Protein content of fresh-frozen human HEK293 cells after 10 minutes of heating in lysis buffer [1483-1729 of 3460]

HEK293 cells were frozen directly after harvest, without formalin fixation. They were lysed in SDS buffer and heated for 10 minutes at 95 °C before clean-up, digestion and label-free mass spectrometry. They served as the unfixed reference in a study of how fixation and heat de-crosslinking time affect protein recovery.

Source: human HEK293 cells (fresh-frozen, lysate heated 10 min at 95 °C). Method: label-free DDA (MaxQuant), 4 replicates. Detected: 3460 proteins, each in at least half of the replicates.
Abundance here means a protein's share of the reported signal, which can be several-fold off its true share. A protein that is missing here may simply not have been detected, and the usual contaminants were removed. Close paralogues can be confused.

1483. MRPS22, Small ribosomal subunit protein mS22 [54 ppm]
1484. HDAC1, Histone deacetylase 1 [54 ppm]
1485. PYGL, Glycogen phosphorylase, liver form [54 ppm]
1486. UTP3, Something about silencing protein 10 [54 ppm]
1487. NPLOC4, Nuclear protein localization protein 4 homolog [54 ppm]
1488. CYCS, Cytochrome c [54 ppm]
1489. TIMM8A, Mitochondrial import inner membrane translocase subunit Tim8 A [54 ppm]
1490. ACADSB, Short/branched chain specific acyl-CoA dehydrogenase, mitochondrial [54 ppm]
1491. PPP3CA/PPP3CB, Protein phosphatase 3 catalytic subunit alpha [54 ppm]
1492. MYDGF, Myeloid-derived growth factor [54 ppm]
1493. PAFAH1B1, Platelet-activating factor acetylhydrolase IB subunit beta [54 ppm]
1494. DENR, Density-regulated protein [53 ppm]
1495. RPRD1B, Regulation of nuclear pre-mRNA domain-containing protein 1B [53 ppm]
1496. EDC3, Enhancer of mRNA-decapping protein 3 [53 ppm]
1497. STK26, Serine/threonine-protein kinase 26 [53 ppm]
1498. SMARCE1, SWI/SNF-related matrix-associated actin-dependent regulator of chromatin subfamily E member 1 [53 ppm]
1499. FLOT1, Flotillin-1 [53 ppm]
1500. BID, BH3-interacting domain death agonist [53 ppm]
1501. UFL1, E3 UFM1-protein ligase 1 [53 ppm]
1502. UTP18, U3 small nucleolar RNA-associated protein 18 homolog [53 ppm]
1503. NOP16, Nucleolar protein 16 [53 ppm]
1504. DHCR7, 7-dehydrocholesterol reductase [53 ppm]
1505. SPCS3, Signal peptidase complex subunit 3 [53 ppm, detected in 3 of 4]
1506. C19orf53, Leydig cell tumor 10 kDa protein homolog [52 ppm]
1507. MANF, Mesencephalic astrocyte-derived neurotrophic factor [52 ppm]
1508. LRRC40, Leucine-rich repeat-containing protein 40 [52 ppm]
1509. DNAH7, Dynein axonemal heavy chain 7 [52 ppm, detected in 2 of 4]
1510. UFC1, Ubiquitin-fold modifier-conjugating enzyme 1 [52 ppm]
1511. PFN2, Profilin-2 [52 ppm]
1512. HMGB3, High mobility group protein B3 [52 ppm]
1513. PWP1, Periodic tryptophan protein 1 homolog [52 ppm]
1514. DCAF7, DDB1- and CUL4-associated factor 7 [52 ppm]
1515. CD99, CD99 antigen [52 ppm]
1516. ACOT13, Acyl-coenzyme A thioesterase 13 [52 ppm]
1517. ZC3H11A, Zinc finger CCCH domain-containing protein 11A [52 ppm]
1518. POLDIP2, Polymerase delta-interacting protein 2 [52 ppm]
1519. USP39, Ubiquitin carboxyl-terminal hydrolase 39 [52 ppm]
1520. UBE2T, Ubiquitin-conjugating enzyme E2 T [52 ppm]
1521. MICOS10, MICOS complex subunit MIC10 [52 ppm, detected in 3 of 4]
1522. PPA2, Inorganic pyrophosphatase 2, mitochondrial [52 ppm]
1523. RPA3, Replication protein A 14 kDa subunit [52 ppm]
1524. SMARCC1, SWI/SNF complex subunit SMARCC1 [52 ppm]
1525. TUBB2A, Tubulin beta-2A chain [51 ppm]
1526. CD2AP, CD2-associated protein [51 ppm]
1527. PRKACA/PRKACB, cAMP-dependent protein kinase catalytic subunit alpha [51 ppm]
1528. PRPF31, U4/U6 small nuclear ribonucleoprotein Prp31 [51 ppm]
1529. H1-0, Histone H1.0 [51 ppm]
1530. MTHFD2, Bifunctional methylenetetrahydrofolate dehydrogenase/cyclohydrolase, mitochondrial [51 ppm]
1531. CPNE1, Copine-1 [51 ppm]
1532. MRPS23, Small ribosomal subunit protein mS23 [51 ppm]
1533. LIG1, DNA ligase 1 [51 ppm]
1534. COX7C, Cytochrome c oxidase subunit 7C, mitochondrial [51 ppm]
1535. PPID, Peptidyl-prolyl cis-trans isomerase D [51 ppm]
1536. XPOT, Exportin-T [51 ppm]
1537. HMGCS1, Hydroxymethylglutaryl-CoA synthase, cytoplasmic [51 ppm]
1538. CD59, CD59 glycoprotein [51 ppm, detected in 3 of 4]
1539. FAM3C, Protein FAM3C [51 ppm, detected in 3 of 4]
1540. TACO1, Translational activator of cytochrome c oxidase 1 [51 ppm]
1541. NCOA5, Nuclear receptor coactivator 5 [50 ppm]
1542. PCLAF, PCNA-associated factor [50 ppm]
1543. HLA-C, HLA class I histocompatibility antigen, C alpha chain [50 ppm]
1544. CPD, Carboxypeptidase D [50 ppm]
1545. KRI1, Protein KRI1 homolog [50 ppm]
1546. KNOP1, Lysine-rich nucleolar protein 1 [50 ppm]
1547. NUDT4/NUDT4B/NUDT11/…, Diphosphoinositol polyphosphate phosphohydrolase 2 [50 ppm]
1548. POLR2G, DNA-directed RNA polymerase II subunit RPB7 [50 ppm, detected in 3 of 4]
1549. QKI, KH domain-containing RNA-binding protein QKI [50 ppm]
1550. POR, NADPH--cytochrome P450 reductase [50 ppm]
1551. KIF2A, Kinesin-like protein KIF2A [50 ppm]
1552. HK2, Hexokinase-2 [50 ppm]
1553. UNC45A, Protein unc-45 homolog A [50 ppm]
1554. UMPS, Uridine 5'-monophosphate synthase [49 ppm]
1555. RFC4, Replication factor C subunit 4 [49 ppm]
1556. UQCRH, Cytochrome b-c1 complex subunit 6, mitochondrial [49 ppm]
1557. S100A11, Protein S100-A11 [49 ppm]
1558. PARN, Poly(A)-specific ribonuclease PARN [49 ppm]
1559. GET3, ATPase GET3 [49 ppm]
1560. CISD1, CDGSH iron-sulfur domain-containing protein 1 [49 ppm]
1561. NLE1, Notchless protein homolog 1 [49 ppm]
1562. UAP1, UDP-N-acetylhexosamine pyrophosphorylase [49 ppm]
1563. CERS2, Ceramide synthase 2 [48 ppm]
1564. ENY2, Transcription and mRNA export factor ENY2 [48 ppm]
1565. NUP35, Nucleoporin NUP35 [48 ppm]
1566. MFAP1, Microfibrillar-associated protein 1 [48 ppm]
1567. UCHL5, Ubiquitin carboxyl-terminal hydrolase isozyme L5 [48 ppm]
1568. NUP188, Nucleoporin NUP188 [48 ppm]
1569. UBXN7, UBX domain-containing protein 7 [48 ppm]
1570. XPNPEP1, Xaa-Pro aminopeptidase 1 [47 ppm]
1571. RAD21, Double-strand-break repair protein rad21 homolog [47 ppm]
1572. METAP1, Methionine aminopeptidase 1 [47 ppm]
1573. TFG, Protein TFG [47 ppm]
1574. TPD52, Tumor protein D52 [47 ppm]
1575. RAVER1, Ribonucleoprotein PTB-binding 1 [47 ppm]
1576. ANAPC7, Anaphase-promoting complex subunit 7 [47 ppm]
1577. ATP6V1G1, V-type proton ATPase subunit G 1 [47 ppm]
1578. EIF4A2, Eukaryotic initiation factor 4A-II [47 ppm]
1579. PRRC1, Protein PRRC1 [47 ppm]
1580. MYO6, Unconventional myosin-VI [47 ppm]
1581. LGALS3, Galectin-3 [47 ppm]
1582. EMC7, Endoplasmic reticulum membrane protein complex subunit 7 [47 ppm]
1583. CTR9, RNA polymerase-associated protein CTR9 homolog [47 ppm]
1584. RER1, Protein RER1 [47 ppm]
1585. MRPS35, Small ribosomal subunit protein mS35 [47 ppm]
1586. MYEF2, Myelin expression factor 2 [47 ppm]
1587. SURF4, Surfeit locus protein 4 [47 ppm]
1588. RNF20, E3 ubiquitin-protein ligase BRE1A [46 ppm]
1589. RAB11FIP1, Rab11 family-interacting protein 1 [46 ppm]
1590. SF3B4, Splicing factor 3B subunit 4 [46 ppm]
1591. CORO7, Coronin-7 [46 ppm]
1592. MRPL53, Large ribosomal subunit protein mL53 [46 ppm]
1593. NIPSNAP2, Protein NipSnap homolog 2 [46 ppm]
1594. REXO4, RNA exonuclease 4 [46 ppm]
1595. TMEM205, Transmembrane protein 205 [46 ppm]
1596. KDM1A, Lysine-specific histone demethylase 1A [46 ppm]
1597. XRCC1, DNA repair protein XRCC1 [46 ppm]
1598. ILKAP, Integrin-linked kinase-associated serine/threonine phosphatase 2C [46 ppm]
1599. PITHD1, PITH domain-containing protein 1 [45 ppm]
1600. FMR1, Fragile X messenger ribonucleoprotein 1 [45 ppm]
1601. SMU1, WD40 repeat-containing protein SMU1 [45 ppm]
1602. THOC3, THO complex subunit 3 [45 ppm]
1603. LTV1, Protein LTV1 homolog [45 ppm]
1604. PDXK, Pyridoxal kinase [45 ppm]
1605. SCO2, Protein SCO2 homolog, mitochondrial [45 ppm]
1606. AQR, RNA helicase aquarius [45 ppm]
1607. TNPO3, Transportin-3 [45 ppm]
1608. PGM2, Phosphopentomutase [45 ppm]
1609. EMC1, ER membrane protein complex subunit 1 [45 ppm]
1610. NPC2, NPC intracellular cholesterol transporter 2 [45 ppm, detected in 3 of 4]
1611. NCKAP1, Nck-associated protein 1 [45 ppm]
1612. WBP2, WW domain-binding protein 2 [45 ppm]
1613. DDAH1, N(G),N(G)-dimethylarginine dimethylaminohydrolase 1 [45 ppm]
1614. BCAT2, Branched-chain-amino-acid aminotransferase, mitochondrial [45 ppm]
1615. MAVS, Mitochondrial antiviral-signaling protein [45 ppm]
1616. TP53BP1, TP53-binding protein 1 [44 ppm]
1617. PRRC2A, Protein PRRC2A [44 ppm]
1618. ALDH1B1, Aldehyde dehydrogenase X, mitochondrial [44 ppm]
1619. RO60, RNA-binding protein RO60 [44 ppm]
1620. NDUFV1, NADH dehydrogenase [ubiquinone] flavoprotein 1, mitochondrial [44 ppm]
1621. GNL3L, Guanine nucleotide-binding protein-like 3-like protein [44 ppm]
1622. RPS27L, Ribosomal protein eS27-like [44 ppm, detected in 3 of 4]
1623. FXR2, RNA-binding protein FXR2 [44 ppm]
1624. PUM1, Pumilio homolog 1 [44 ppm]
1625. SART1, U4/U6.U5 tri-snRNP-associated protein 1 [44 ppm]
1626. CKS1B, Cyclin-dependent kinases regulatory subunit 1 [44 ppm]
1627. SIN3A, Paired amphipathic helix protein Sin3a [44 ppm]
1628. PELO, Protein pelota homolog [44 ppm, detected in 3 of 4]
1629. LARP4, La-related protein 4 [44 ppm]
1630. NUP88, Nuclear pore complex protein Nup88 [44 ppm]
1631. CLPB, Mitochondrial disaggregase [44 ppm]
1632. TUBG1/TUBG2, Tubulin gamma-1 chain [44 ppm]
1633. STAT3, Signal transducer and activator of transcription 3 [44 ppm]
1634. S100A13, Protein S100-A13 [44 ppm, detected in 3 of 4]
1635. ARGLU1, Arginine and glutamate-rich protein 1 [43 ppm]
1636. NOL9, Polynucleotide 5'-hydroxyl-kinase NOL9 [43 ppm]
1637. TPX2, Targeting protein for Xklp2 [43 ppm]
1638. GATAD2A, Transcriptional repressor p66-alpha [43 ppm]
1639. KIF23, Kinesin-like protein KIF23 [43 ppm]
1640. CHCHD4, Mitochondrial intermembrane space import and assembly protein 40 [43 ppm]
1641. CISD2, CDGSH iron-sulfur domain-containing protein 2 [43 ppm]
1642. OCLN, Occludin [43 ppm]
1643. NDUFA5, NADH dehydrogenase [ubiquinone] 1 alpha subcomplex subunit 5 [43 ppm]
1644. CBS, Cystathionine beta-synthase [43 ppm]
1645. UTP20, Small subunit processome component 20 homolog [43 ppm]
1646. NDUFAF4, NADH dehydrogenase [ubiquinone] 1 alpha subcomplex assembly factor 4 [43 ppm]
1647. CHAMP1, Chromosome alignment-maintaining phosphoprotein 1 [43 ppm]
1648. RDH11, Retinol dehydrogenase 11 [43 ppm]
1649. PBK, Lymphokine-activated killer T-cell-originated protein kinase [43 ppm]
1650. GAPVD1, GTPase-activating protein and VPS9 domain-containing protein 1 [43 ppm]
1651. IRF2BP1, Interferon regulatory factor 2-binding protein 1 [42 ppm]
1652. ELOA, Elongin-A [42 ppm]
1653. ZNF598, E3 ubiquitin-protein ligase ZNF598 [42 ppm]
1654. UBE2O, (E3-independent) E2 ubiquitin-conjugating enzyme [42 ppm]
1655. MRPL37, Large ribosomal subunit protein mL37 [42 ppm]
1656. OPA1, Dynamin-like GTPase OPA1, mitochondrial [42 ppm]
1657. SPC24, Kinetochore protein Spc24 [42 ppm]
1658. GCLM, Glutamate--cysteine ligase regulatory subunit [42 ppm]
1659. UGP2, UTP--glucose-1-phosphate uridylyltransferase [42 ppm]
1660. PRPF38B, Pre-mRNA-splicing factor 38B [42 ppm]
1661. CYFIP1, Cytoplasmic FMR1-interacting protein 1 [42 ppm]
1662. TCEA1, Transcription elongation factor A protein 1 [42 ppm]
1663. PDAP1, 28 kDa heat- and acid-stable phosphoprotein [42 ppm]
1664. RNF2, E3 ubiquitin-protein ligase RING2 [42 ppm]
1665. MCTS1/MCTS2, Malignant T-cell-amplified sequence 1 [42 ppm]
1666. TYMS, Thymidylate synthase [42 ppm]
1667. TMOD3, Tropomodulin-3 [42 ppm]
1668. GOLM1, Golgi membrane protein 1 [42 ppm]
1669. ATP6V0A1, V-type proton ATPase 116 kDa subunit a 1 [41 ppm]
1670. UTP14A, U3 small nucleolar RNA-associated protein 14 homolog A [41 ppm]
1671. NOC4L, Nucleolar complex protein 4 homolog [41 ppm]
1672. WDR3, WD repeat-containing protein 3 [41 ppm]
1673. GLG1, Golgi apparatus protein 1 [41 ppm]
1674. SNX1, Sorting nexin-1 [41 ppm]
1675. CAV1, Caveolin-1 [41 ppm, detected in 3 of 4]
1676. CDK2, Cyclin-dependent kinase 2 [41 ppm]
1677. LAMP2, Lysosome-associated membrane glycoprotein 2 [41 ppm]
1678. MTAP, S-methyl-5'-thioadenosine phosphorylase [41 ppm]
1679. DARS2, Aspartate--tRNA ligase, mitochondrial [41 ppm]
1680. GDI1, Rab GDP dissociation inhibitor alpha [41 ppm]
1681. PDS5B, Sister chromatid cohesion protein PDS5 homolog B [41 ppm]
1682. ZYX, Zyxin [41 ppm]
1683. ECPAS, Proteasome adapter and scaffold protein ECM29 [41 ppm]
1684. NRAS/HRAS, GTPase NRas [41 ppm]
1685. MRPL11, Large ribosomal subunit protein uL11m [41 ppm]
1686. TBCD, Tubulin-specific chaperone D [41 ppm]
1687. BCAT1, Branched-chain-amino-acid aminotransferase, cytosolic [40 ppm]
1688. RNMT, mRNA cap guanine-N(7) methyltransferase [40 ppm]
1689. SLC25A4, ADP/ATP translocase 1 [40 ppm]
1690. AKAP8, A-kinase anchor protein 8 [40 ppm]
1691. CFAP20, Cilia- and flagella-associated protein 20 [40 ppm]
1692. TERF2IP, Telomeric repeat-binding factor 2-interacting protein 1 [40 ppm]
1693. PDCL3, Phosducin-like protein 3 [40 ppm]
1694. SCAMP1, Secretory carrier-associated membrane protein 1 [39 ppm]
1695. ADPGK, ADP-dependent glucokinase [39 ppm]
1696. MAD2L1, Mitotic spindle assembly checkpoint protein MAD2A [39 ppm]
1697. HMBS, Porphobilinogen deaminase [39 ppm]
1698. SEC31A, Protein transport protein Sec31A [39 ppm]
1699. CRNKL1, Crooked neck-like protein 1 [39 ppm]
1700. SPCS2, Signal peptidase complex subunit 2 [39 ppm]
1701. ARPP19, cAMP-regulated phosphoprotein 19 [39 ppm]
1702. MRPL58, Large ribosomal subunit protein mL62 [39 ppm]
1703. CSNK2A2, Casein kinase II subunit alpha' [39 ppm]
1704. HSPA14, Heat shock 70 kDa protein 14 [39 ppm]
1705. SLC25A24, Mitochondrial adenyl nucleotide antiporter SLC25A24 [39 ppm]
1706. TRUB1, Pseudouridylate synthase TRUB1 [39 ppm]
1707. UFD1, Ubiquitin recognition factor in ER-associated degradation protein 1 [38 ppm]
1708. CTNNBL1, Beta-catenin-like protein 1 [38 ppm]
1709. PTRHD1, Putative peptidyl-tRNA hydrolase PTRHD1 [38 ppm]
1710. UQCRQ, Cytochrome b-c1 complex subunit 8 [38 ppm]
1711. MAP2K2, Dual specificity mitogen-activated protein kinase kinase 2 [38 ppm]
1712. CENPV, Centromere protein V [38 ppm]
1713. MRPS6, Small ribosomal subunit protein bS6m [38 ppm]
1714. PRPS2, Ribose-phosphate pyrophosphokinase 2 [38 ppm]
1715. AK1, Adenylate kinase isoenzyme 1 [38 ppm]
1716. TUBA1A/TUBA3D/TUBA3C/…, Tubulin alpha-1A chain [38 ppm]
1717. UTP15, U3 small nucleolar RNA-associated protein 15 homolog [38 ppm]
1718. MXRA7, Matrix-remodeling-associated protein 7 [38 ppm]
1719. CD9, CD9 antigen [38 ppm, detected in 3 of 4]
1720. KPNA4, Importin subunit alpha-3 [38 ppm]
1721. PHKA1, Phosphorylase b kinase regulatory subunit alpha, skeletal muscle isoform [38 ppm]
1722. TMCO1, Calcium load-activated calcium channel [38 ppm]
1723. HECTD1, E3 ubiquitin-protein ligase HECTD1 [38 ppm]
1724. PALS2, Protein PALS2 [38 ppm]
1725. CTNNB1, Catenin beta-1 [38 ppm]
1726. OGDH, 2-oxoglutarate dehydrogenase complex component E1 [38 ppm]
1727. P3H1, Prolyl 3-hydroxylase 1 [38 ppm]
1728. PPP2R5D, Serine/threonine-protein phosphatase 2A 56 kDa regulatory subunit delta isoform [38 ppm]
1729. RAD23A, UV excision repair protein RAD23 homolog A [38 ppm]